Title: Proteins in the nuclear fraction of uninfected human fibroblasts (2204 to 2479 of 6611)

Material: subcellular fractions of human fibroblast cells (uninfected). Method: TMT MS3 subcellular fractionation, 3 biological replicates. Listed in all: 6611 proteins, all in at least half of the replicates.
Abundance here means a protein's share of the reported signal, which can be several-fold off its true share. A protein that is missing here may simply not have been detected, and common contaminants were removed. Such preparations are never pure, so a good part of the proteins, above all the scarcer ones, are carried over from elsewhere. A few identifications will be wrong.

symbol	protein_name	share (%)	usual_location
RPS20	Small ribosomal subunit protein uS10	0.011	cytoplasm
PIK3R4	Phosphoinositide 3-kinase regulatory subunit 4	0.011	late endosome and cytoplasmic vesicle
RDH11	Retinol dehydrogenase 11	0.011	endoplasmic reticulum
PGRMC1	Membrane-associated progesterone receptor component 1	0.011	microsome membrane and smooth endoplasmic reticulum membrane
SLC27A4	Long-chain fatty acid transport protein 4	0.011	endoplasmic reticulum
FAM3C	Protein FAM3C	0.011	secreted and cytoplasmic vesicle
CCN1	CCN family member 1	0.011	secreted
FDFT1	Squalene synthase	0.011	endoplasmic reticulum
ARMCX2	Armadillo repeat-containing X-linked protein 2	0.011	mitochondrion
STX4	Syntaxin-4	0.011	cell membrane and cell projection
RBM45	RNA-binding protein 45	0.011	cytoplasm and nucleus
NUF2	Kinetochore protein Nuf2	0.011	nucleus and chromosome
GLT8D1	Glycosyltransferase 8 domain-containing protein 1	0.011	membrane
JUND	Transcription factor JunD	0.011	nucleus
MAT2A	S-adenosylmethionine synthase isoform type-2	0.011	
ASPM	Abnormal spindle-like microcephaly-associated protein	0.011	cytoplasm and cytoskeleton
ACADSB	Short/branched chain specific acyl-CoA dehydrogenase, mitochondrial	0.011	mitochondrion
OCIAD1	OCIA domain-containing protein 1	0.011	endosome
INTS10	Integrator complex subunit 10	0.011	nucleus
EDF1	Endothelial differentiation-related factor 1	0.011	cytoplasm and nucleus
EED	Polycomb protein EED	0.011	nucleus and chromosome
SOAT1	Sterol O-acyltransferase 1	0.011	endoplasmic reticulum
PTRH2	Peptidyl-tRNA hydrolase 2, mitochondrial	0.011	mitochondrion
MRPL50	Large ribosomal subunit protein mL50	0.011	mitochondrion
CARM1	Histone-arginine methyltransferase CARM1	0.011	nucleus and cytoplasm
SLIRP	SRA stem-loop-interacting RNA-binding protein, mitochondrial	0.011	mitochondrion and nucleus
JAG1	Protein jagged-1	0.011	membrane and cell membrane
SBF1	Myotubularin-related protein 5	0.011	cytoplasm and perinuclear region
ZMAT2	Zinc finger matrin-type protein 2	0.011	nucleus
SLC25A31	ADP/ATP translocase 4	0.011	mitochondrion and membrane
CHEK1	Serine/threonine-protein kinase Chk1	0.011	nucleus and chromosome
TM9SF4	Transmembrane 9 superfamily member 4	0.011	membrane and Golgi
MACROH2A2	Core histone macro-H2A.2	0.011	nucleus and chromosome
SNX1	Sorting nexin-1	0.011	endosome membrane and Golgi
NPAT	Protein NPAT	0.011	nucleus and cajal body
ARFGEF1	Brefeldin A-inhibited guanine nucleotide-exchange protein 1	0.011	cytoplasm and perinuclear region
SEC24B	Protein transport protein Sec24B	0.011	cytoplasmic vesicle and copii-coated vesicle membrane
SETDB1	Histone-lysine N-methyltransferase SETDB1	0.011	nucleus and cytoplasm
SDF2L1	Stromal cell-derived factor 2-like protein 1	0.011	endoplasmic reticulum
ATP6V1B2	V-type proton ATPase subunit B, brain isoform	0.011	apical cell membrane and melanosome
RGPD5	RANBP2-like and GRIP domain-containing protein 5/6	0.011	cytoplasm
NUP58	Nucleoporin p58/p45	0.011	nucleus and nuclear pore complex
INTS12	Integrator complex subunit 12	0.011	nucleus
ACBD5	Acyl-CoA-binding domain-containing protein 5	0.011	peroxisome
CENPC	Centromere protein C	0.011	nucleus and chromosome
NDUFS8	NADH dehydrogenase [ubiquinone] iron-sulfur protein 8, mitochondrial	0.011	mitochondrion
KDM5A	Lysine-specific demethylase 5A	0.011	nucleus and nucleolus
SEC11A	Signal peptidase complex catalytic subunit SEC11A	0.011	endoplasmic reticulum
PDXDC1	Pyridoxal-dependent decarboxylase domain-containing protein 1	0.011	
MARCKS	Myristoylated alanine-rich C-kinase substrate	0.011	cell membrane and cytoplasm
TRIR	Telomerase RNA component interacting RNase	0.011	
AUP1	Lipid droplet-regulating VLDL assembly factor AUP1	0.011	endoplasmic reticulum and lipid droplet
MRPL47	Large ribosomal subunit protein uL29m	0.011	mitochondrion
DLGAP5	Disks large-associated protein 5	0.011	nucleus and cytoplasm
TMEM131	Transmembrane protein 131	0.011	membrane
YTHDC2	3'-5' RNA helicase YTHDC2	0.011	cytoplasm and perinuclear region
SNU13	NHP2-like protein 1	0.011	nucleus and nucleolus
H1-4	Histone H1.4	0.011	nucleus and chromosome
CYFIP2	Cytoplasmic FMR1-interacting protein 2	0.011	cytoplasm and nucleus
SAP130	Histone deacetylase complex subunit SAP130	0.011	nucleus
LRCH3	DISP complex protein LRCH3	0.011	cytoplasm
NPM3	Nucleoplasmin-3	0.011	nucleus and nucleolus
ATP12A	Potassium-transporting ATPase alpha chain 2	0.011	apical cell membrane
ACAD11	Acyl-CoA dehydrogenase family member 11	0.011	peroxisome and mitochondrion
NCBP2	Nuclear cap-binding protein subunit 2	0.011	nucleus and cytoplasm
MRPL9	Large ribosomal subunit protein bL9m	0.011	mitochondrion
VEZF1	Vascular endothelial zinc finger 1	0.011	nucleus
SNAP23	Synaptosomal-associated protein 23	0.011	cell membrane and synapse
BRD1	Bromodomain-containing protein 1	0.011	nucleus and chromosome
CNST	Consortin	0.011	cell membrane and Golgi
EXOSC9	Exosome complex component RRP45	0.011	cytoplasm and nucleus
C19orf53	Leydig cell tumor 10 kDa protein homolog	0.011	
MRPS27	Small ribosomal subunit protein mS27	0.011	cytoplasm and mitochondrion
USP15	Ubiquitin carboxyl-terminal hydrolase 15	0.011	cytoplasm and nucleus
TIMM50	Mitochondrial import inner membrane translocase subunit TIM50	0.011	mitochondrion and nucleus
ARHGEF17	Rho guanine nucleotide exchange factor 17	0.011	
WRN	Bifunctional 3'-5' exonuclease/ATP-dependent helicase WRN	0.011	nucleus and nucleolus
DBT	Lipoamide acyltransferase component of branched-chain alpha-keto acid dehydrogenase complex, mitochondrial	0.011	mitochondrion
FGD4	FYVE, RhoGEF and PH domain-containing protein 4	0.011	cytoplasm and cytoskeleton
ANK1	Ankyrin-1	0.011	cytoplasm and cytoskeleton
TRUB1	Pseudouridylate synthase TRUB1	0.011	nucleus and cytoplasm
RAB21	Ras-related protein Rab-21	0.011	endoplasmic reticulum and Golgi
TFB2M	Dimethyladenosine transferase 2, mitochondrial	0.011	mitochondrion
MIOS	GATOR2 complex protein MIOS	0.011	lysosome
DUS3L	tRNA-dihydrouridine(47) synthase [NAD(P)(+)]-like	0.011	
ADAMTS1	A disintegrin and metalloproteinase with thrombospondin motifs 1	0.011	secreted and extracellular space
ADAM10	Disintegrin and metalloproteinase domain-containing protein 10	0.011	cell membrane and Golgi
MED16	Mediator of RNA polymerase II transcription subunit 16	0.011	nucleus
YTHDF2	YTH domain-containing family protein 2	0.011	cytoplasm and cytosol
VPS35L	VPS35 endosomal protein-sorting factor-like	0.011	membrane and endosome
CCN2	CCN family member 2	0.011	secreted and extracellular space
RAB13	Ras-related protein Rab-13	0.011	cell membrane and cytoplasmic vesicle membrane
MCCC1	Methylcrotonoyl-CoA carboxylase subunit alpha, mitochondrial	0.011	mitochondrion
GREM1	Gremlin-1	0.011	secreted
TBX3	T-box transcription factor TBX3	0.011	nucleus
TBL1XR1	F-box-like/WD repeat-containing protein TBL1XR1	0.011	nucleus
PSMB5	Proteasome subunit beta type-5	0.011	cytoplasm and nucleus
MED8	Mediator of RNA polymerase II transcription subunit 8	0.011	nucleus
SETD1A	Histone-lysine N-methyltransferase SETD1A	0.011	nucleus and chromosome
MAP1S	Microtubule-associated protein 1S	0.011	nucleus and cytoplasm
DYNC1LI2	Cytoplasmic dynein 1 light intermediate chain 2	0.011	cytoplasm and cytoskeleton
EXOSC3	Exosome complex component RRP40	0.011	cytoplasm and nucleus
FASTKD2	FAST kinase domain-containing protein 2, mitochondrial	0.011	mitochondrion
GNG12	Guanine nucleotide-binding protein G(I)/G(S)/G(O) subunit gamma-12	0.011	cell membrane
USP24	Ubiquitin carboxyl-terminal hydrolase 24	0.011	
ZMYM3	Zinc finger MYM-type protein 3	0.011	nucleus
WDR55	WD repeat-containing protein 55	0.011	nucleus and nucleolus
PIK3C3	Phosphatidylinositol 3-kinase catalytic subunit type 3	0.011	midbody and late endosome
TGFB1I1	Transforming growth factor beta-1-induced transcript 1 protein	0.011	cell junction and focal adhesion
STX5	Syntaxin-5	0.011	endoplasmic reticulum and Golgi
SENP1	Sentrin-specific protease 1	0.011	nucleus and cytoplasm
MRPL1	Large ribosomal subunit protein uL1m	0.011	mitochondrion
VPS39	Vam6/Vps39-like protein	0.011	cytoplasm and lysosome
CCNB1	G2/mitotic-specific cyclin-B1	0.011	cytoplasm and nucleus
SPECC1	Cytospin-B	0.011	nucleus and membrane
FAHD1	Oxaloacetate tautomerase FAHD1, mitochondrial	0.011	mitochondrion and cytoplasm
MAK16	Protein MAK16 homolog	0.011	nucleus and nucleolus
ARL6IP5	PRA1 family protein 3	0.011	endoplasmic reticulum and cell membrane
SAP30BP	SAP30-binding protein	0.011	nucleus
TERT	Telomerase reverse transcriptase	0.011	nucleus and nucleolus
ZC3HC1	Zinc finger C3HC-type protein 1	0.011	nucleus
PRRX1	Paired mesoderm homeobox protein 1	0.011	nucleus
PGRMC2	Membrane-associated progesterone receptor component 2	0.011	membrane and nucleus
DGCR8	Microprocessor complex subunit DGCR8	0.011	nucleus and nucleolus
FRMD6	FERM domain-containing protein 6	0.011	cytoplasm and cell membrane
ACSL1	Long-chain-fatty-acid--CoA ligase 1	0.011	mitochondrion and peroxisome
YES1	Tyrosine-protein kinase Yes	0.011	cell membrane and cytoplasm
JCAD	Junctional cadherin 5-associated protein	0.011	cell junction and adherens junction
USP47	Ubiquitin carboxyl-terminal hydrolase 47	0.011	cytoplasm
ERCC5	DNA excision repair protein ERCC-5	0.011	nucleus and chromosome
USP11	Ubiquitin carboxyl-terminal hydrolase 11	0.011	nucleus and cytoplasm
CCDC22	Coiled-coil domain-containing protein 22	0.011	endosome and cytoplasm
MRPL46	Large ribosomal subunit protein mL46	0.011	mitochondrion
HSPA12A	Heat shock 70 kDa protein 12A	0.011	cytoplasm and nucleus
SUMO1	Small ubiquitin-related modifier 1	0.011	nucleus and cytoplasm
DCLK2	Serine/threonine-protein kinase DCLK2	0.011	cytoplasm and cytoskeleton
YWHAB	14-3-3 protein beta/alpha	0.011	cytoplasm and melanosome
ADPGK	ADP-dependent glucokinase	0.011	secreted
MGME1	Mitochondrial genome maintenance exonuclease 1	0.011	mitochondrion
NENF	Neudesin	0.011	secreted and extracellular space
ARHGAP18	Rho GTPase-activating protein 18	0.011	cytoplasm
OGA	Protein O-GlcNAcase	0.011	nucleus and cytoplasm
BICC1	Protein bicaudal C homolog 1	0.011	cytoplasm
HSD17B11	Estradiol 17-beta-dehydrogenase 11	0.011	endoplasmic reticulum and lipid droplet
TAP2	Antigen peptide transporter 2	0.011	endoplasmic reticulum
HMGN5	High mobility group nucleosome-binding domain-containing protein 5	0.011	nucleus
ZNF281	Zinc finger protein 281	0.011	nucleus
C9orf78	Splicing factor C9orf78	0.011	nucleus and chromosome
ZNF512	Zinc finger protein 512	0.011	nucleus
FTO	Alpha-ketoglutarate-dependent dioxygenase FTO	0.01	nucleus and cytoplasm
GOSR2	Golgi SNAP receptor complex member 2	0.01	Golgi and endoplasmic reticulum
AP1B1	AP-1 complex subunit beta-1	0.01	Golgi and cytoplasmic vesicle
ITCH	E3 ubiquitin-protein ligase Itchy homolog	0.01	cell membrane and cytoplasm
IMP4	U3 small nucleolar ribonucleoprotein protein IMP4	0.01	nucleus and nucleolus
WRNIP1	ATPase WRNIP1	0.01	nucleus and cytoplasm
TOR1A	Torsin-1A	0.01	endoplasmic reticulum and nucleus
RFLNB	Refilin-B	0.01	cytoplasm and cytoskeleton
DNAJA3	DnaJ homolog subfamily A member 3, mitochondrial	0.01	mitochondrion and cytoplasm
RRP7A	Ribosomal RNA-processing protein 7 homolog A	0.01	nucleus and nucleolus
SLC25A6	ADP/ATP translocase 3	0.01	mitochondrion and membrane
ALDH4A1	Delta-1-pyrroline-5-carboxylate dehydrogenase, mitochondrial	0.01	mitochondrion
XRCC4	DNA repair protein XRCC4	0.01	nucleus and chromosome
PPP6R3	Serine/threonine-protein phosphatase 6 regulatory subunit 3	0.01	cytoplasm and nucleus
AARS2	Alanine--tRNA ligase, mitochondrial	0.01	mitochondrion
H1-1	Histone H1.1	0.01	nucleus and chromosome
CACTIN	Splicing factor Cactin	0.01	nucleus and cytoplasm
SEC23B	Protein transport protein Sec23B	0.01	cytoplasmic vesicle and copii-coated vesicle membrane
DIP2B	Disco-interacting protein 2 homolog B	0.01	cell projection and dendrite
KIFBP	KIF-binding protein	0.01	cytoplasm and cytoskeleton
PPP2CB	Serine/threonine-protein phosphatase 2A catalytic subunit beta isoform	0.01	cytoplasm and nucleus
RNPS1	RNA-binding protein with serine-rich domain 1	0.01	nucleus and cytoplasm
LSM2	U6 snRNA-associated Sm-like protein LSm2	0.01	nucleus
ISY1	Pre-mRNA-splicing factor ISY1 homolog	0.01	nucleus
RAB12	Ras-related protein Rab-12	0.01	recycling endosome membrane and lysosome
RARS2	Probable arginine--tRNA ligase, mitochondrial	0.01	mitochondrion
PPIP5K2	Inositol hexakisphosphate and diphosphoinositol-pentakisphosphate kinase 2	0.01	cytoplasm and cytosol
DDA1	DET1- and DDB1-associated protein 1	0.01	
POLR2C	DNA-directed RNA polymerase II subunit RPB3	0.01	nucleus
CNBP	CCHC-type zinc finger nucleic acid binding protein	0.01	nucleus and cytoplasm
DNAJC16	DnaJ homolog subfamily C member 16	0.01	endoplasmic reticulum
HMGN4	High mobility group nucleosome-binding domain-containing protein 4	0.01	nucleus
NDUFB10	NADH dehydrogenase [ubiquinone] 1 beta subcomplex subunit 10	0.01	mitochondrion
RB1CC1	RB1-inducible coiled-coil protein 1	0.01	nucleus and cytoplasm
PBXIP1	Pre-B-cell leukemia transcription factor-interacting protein 1	0.01	cytoplasm and cytoskeleton
NDUFA12	NADH dehydrogenase [ubiquinone] 1 alpha subcomplex subunit 12	0.01	mitochondrion
KPNA4	Importin subunit alpha-3	0.01	cytoplasm and nucleus
NDUFB11	NADH dehydrogenase [ubiquinone] 1 beta subcomplex subunit 11, mitochondrial	0.01	mitochondrion
CTSA	Lysosomal protective protein	0.01	lysosome
TOR4A	Torsin-4A	0.01	membrane
TRIM56	E3 ubiquitin-protein ligase TRIM56	0.01	cytoplasm
NOA1	Nitric oxide-associated protein 1	0.01	mitochondrion
ORC2	Origin recognition complex subunit 2	0.01	nucleus
DTX3L	E3 ubiquitin-protein ligase DTX3L	0.01	cytoplasm and nucleus
MBD4	Methyl-CpG-binding domain protein 4	0.01	nucleus
STING1	Stimulator of interferon genes protein	0.01	endoplasmic reticulum and cytoplasm
TDP1	Tyrosyl-DNA phosphodiesterase 1	0.01	nucleus and cytoplasm
NRF1	Nuclear respiratory factor 1	0.01	nucleus
SNX6	Sorting nexin-6	0.01	early endosome and early endosome membrane
TOMM22	Mitochondrial import receptor subunit TOM22 homolog	0.01	mitochondrion
EXOSC1	Exosome complex component CSL4	0.01	nucleus and nucleolus
FKBP14	Peptidyl-prolyl cis-trans isomerase FKBP14	0.01	endoplasmic reticulum
GMEB1	Glucocorticoid modulatory element-binding protein 1	0.01	nucleus and cytoplasm
DAPK3	Death-associated protein kinase 3	0.01	nucleus and pml body
PHRF1	PHD and RING finger domain-containing protein 1	0.01	
PAK2	Serine/threonine-protein kinase PAK 2	0.01	cytoplasm and nucleus
FOXC2	Forkhead box protein C2	0.01	nucleus
PSMB7	Proteasome subunit beta type-7	0.01	cytoplasm and nucleus
OGFOD1	Prolyl 3-hydroxylase OGFOD1	0.01	cytoplasm and nucleus
MECP2	Methyl-CpG-binding protein 2	0.01	nucleus
MICALL1	MICAL-like protein 1	0.01	recycling endosome membrane and late endosome membrane
TXNRD2	Thioredoxin reductase 2, mitochondrial	0.01	mitochondrion
LNPEP	Leucyl-cystinyl aminopeptidase	0.01	cell membrane and secreted
SHOC2	Leucine-rich repeat protein SHOC-2	0.01	cytoplasm and nucleus
COG1	Conserved oligomeric Golgi complex subunit 1	0.01	Golgi
USP1	Ubiquitin carboxyl-terminal hydrolase 1	0.01	nucleus
MRPL4	Large ribosomal subunit protein uL4m	0.01	mitochondrion
ICAM1	Intercellular adhesion molecule 1	0.01	membrane
PIGS	GPI-anchor transamidase component PIGS	0.01	endoplasmic reticulum
SMARCD1	SWI/SNF-related matrix-associated actin-dependent regulator of chromatin subfamily D member 1	0.01	nucleus
DNAJB6	DnaJ homolog subfamily B member 6	0.01	cytoplasm and perinuclear region
CLPTM1L	Lipid scramblase CLPTM1L	0.01	endoplasmic reticulum
CSNK1A1	Casein kinase I isoform alpha	0.01	cytoplasm and cytoskeleton
UBE4B	Ubiquitin conjugation factor E4 B	0.01	cytoplasm and nucleus
P3H4	Endoplasmic reticulum protein SC65	0.01	endoplasmic reticulum
MIA2	Melanoma inhibitory activity protein 2	0.01	endoplasmic reticulum
BRD3	Bromodomain-containing protein 3	0.01	nucleus and chromosome
QRICH1	Transcriptional regulator QRICH1	0.01	nucleus and cytoplasm
NUMB	Protein numb homolog	0.01	cell membrane and endosome membrane
CYFIP1	Cytoplasmic FMR1-interacting protein 1	0.01	cytoplasm and perinuclear region
MESD	LRP chaperone MESD	0.01	endoplasmic reticulum
CCDC93	Coiled-coil domain-containing protein 93	0.01	early endosome
RANBP9	Ran-binding protein 9	0.01	cytoplasm and nucleus
SLMAP	Sarcolemmal membrane-associated protein	0.01	cell membrane and sarcolemma
ARFGAP3	ADP-ribosylation factor GTPase-activating protein 3	0.01	cytoplasm and Golgi
PFKL	ATP-dependent 6-phosphofructokinase, liver type	0.01	cytoplasm
NDUFV3	NADH dehydrogenase [ubiquinone] flavoprotein 3, mitochondrial	0.01	mitochondrion
TNRC6A	Trinucleotide repeat-containing gene 6A protein	0.01	cytoplasm and p-body
MED17	Mediator of RNA polymerase II transcription subunit 17	0.01	nucleus
CMSS1	Protein CMSS1	0.01	
IDH3G	Isocitrate dehydrogenase [NAD] subunit gamma, mitochondrial	0.01	mitochondrion
GET3	ATPase GET3	0.01	cytoplasm and endoplasmic reticulum
MAPRE1	Microtubule-associated protein RP/EB family member 1	0.01	cytoplasm and cytoskeleton
NUP37	Nucleoporin Nup37	0.01	chromosome and centromere
MRPS30	Large ribosomal subunit protein mL65	0.01	mitochondrion
LPCAT2	Lysophosphatidylcholine acyltransferase 2	0.01	endoplasmic reticulum and Golgi
LRRC8A	Volume-regulated anion channel subunit LRRC8A	0.01	cell membrane and lysosome
ITGB3	Integrin beta-3	0.01	cell membrane and cell projection
RPS4Y1	Small ribosomal subunit protein eS4, Y isoform 1	0.01	
SLC38A10	Solute carrier family 38 member 10	0.01	membrane
CYRIB	CYFIP-related Rac1 interactor B	0.01	membrane and mitochondrion
PRORP	Mitochondrial ribonuclease P catalytic subunit	0.01	mitochondrion
DNM1	Dynamin-1	0.01	cell membrane and membrane
HELZ2	3'-5' exoribonuclease HELZ2	0.01	cytoplasm
TRMT1	tRNA (guanine(26)-N(2))-dimethyltransferase	0.01	mitochondrion and nucleus
CYP20A1	Cytochrome P450 20A1	0.01	membrane
UTP3	Something about silencing protein 10	0.01	nucleus and nucleolus
DPM1	Dolichol-phosphate mannosyltransferase subunit 1	0.01	endoplasmic reticulum
MPG	DNA-3-methyladenine glycosylase	0.01	cytoplasm and mitochondrion
FOXK2	Forkhead box protein K2	0.01	nucleus and cytoplasm
WBP4	WW domain-binding protein 4	0.01	nucleus
HOOK3	Protein Hook homolog 3	0.01	cytoplasm and cytoskeleton
ARHGEF7	Rho guanine nucleotide exchange factor 7	0.01	cell junction and focal adhesion
NCOA3	Nuclear receptor coactivator 3	0.01	cytoplasm and nucleus
NR2C2	Nuclear receptor subfamily 2 group C member 2	0.01	nucleus
EIF3K	Eukaryotic translation initiation factor 3 subunit K	0.01	nucleus and cytoplasm
MAPK1	Mitogen-activated protein kinase 1	0.01	cytoplasm and cytoskeleton
ATP5MG	ATP synthase F(0) complex subunit g, mitochondrial	0.01	mitochondrion
TTC17	Tetratricopeptide repeat protein 17	0.01	cytoplasm and cell membrane
VPS18	Vacuolar protein sorting-associated protein 18 homolog	0.0099	late endosome membrane and lysosome
MTMR10	Myotubularin-related protein 10	0.0099	
QSOX2	Sulfhydryl oxidase 2	0.0099	membrane and secreted
STRIP1	Striatin-interacting protein 1	0.0099	cytoplasm
LIG4	DNA ligase 4	0.0099	nucleus
TEX264	Testis-expressed protein 264	0.0099	endoplasmic reticulum and cytoplasmic vesicle
COX5B	Cytochrome c oxidase subunit 5B, mitochondrial	0.0099	mitochondrion
PACS1	Phosphofurin acidic cluster sorting protein 1	0.0099	Golgi